## HDHD3 Haloacid dehalogenase-like hydrolase domain-containing protein 3, Sus scrofa

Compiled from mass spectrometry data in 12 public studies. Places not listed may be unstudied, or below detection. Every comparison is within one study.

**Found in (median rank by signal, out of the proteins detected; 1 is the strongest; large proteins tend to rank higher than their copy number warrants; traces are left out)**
kidney | rank 1100 of 3300 (1 study)
glomerulus | rank 720 of 1400 (1 study)
liver | rank 1400 of 3700 (2 studies, 1200 to 1700)
cecum | rank 2000 of 3500 (1 study)
caudate nucleus | rank 2400 of 5100 (1 study)
pancreatic ductal organoids | rank 3100 of 8300 (1 study)
jejunum | rank 2000 of 3500 (1 study)
duodenum | rank 2200 of 3500 (1 study)
heart left ventricle | rank 2200 of 3500 (1 study)
anterior pituitary cells | rank 3200 of 6400 (1 study)
cerebral cortex | rank 3000 of 4600 (1 study)
pancreas | rank 4300 of 6500 (2 studies, 3800 to 4800)
pituitary gland | rank 4300 of 6400 (1 study)